== PA3233 Cyclic nucleotide-binding/CBS domain-containing protein in Pseudomonas aeruginosa ==

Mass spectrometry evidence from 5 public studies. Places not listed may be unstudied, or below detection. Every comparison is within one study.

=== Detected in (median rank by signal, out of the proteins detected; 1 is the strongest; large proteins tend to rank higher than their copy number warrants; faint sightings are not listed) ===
cultured cells [rank 2600 of 3800 (4 studies, 1200 to 2800)]

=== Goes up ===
Pseudomonas aeruginosa cultured in LB medium to early stationary phase | oxaborole-resistant mutant 5 vs wild type | 1.8-fold (n=4)
Pseudomonas aeruginosa cultured in LB medium to early stationary phase | oxaborole-resistant mutant 7 vs wild type | 1.9-fold (n=4)
Pseudomonas aeruginosa cultured in LB medium to early stationary phase | oxaborole-resistant mutant 11 vs wild type | 2.3-fold (n=4)